## MDC1 Mediator of DNA damage checkpoint 1, Bos taurus

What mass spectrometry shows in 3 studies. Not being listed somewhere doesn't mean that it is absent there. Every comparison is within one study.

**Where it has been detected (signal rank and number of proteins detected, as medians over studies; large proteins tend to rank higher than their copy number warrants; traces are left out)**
MDBK cells (Bos taurus with Caprine alphaherpesvirus 1) — #1900 of 3100 (1 study)
MDBK cells — #1900 of 3100 (1 study)
testis — #2800 of 4400 (1 study)

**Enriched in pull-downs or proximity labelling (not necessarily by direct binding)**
anti-alpha4s pull-down vs OX8 control antibody pull-down, in immunoprecipitates from bovine testis: 7.6x (n=4)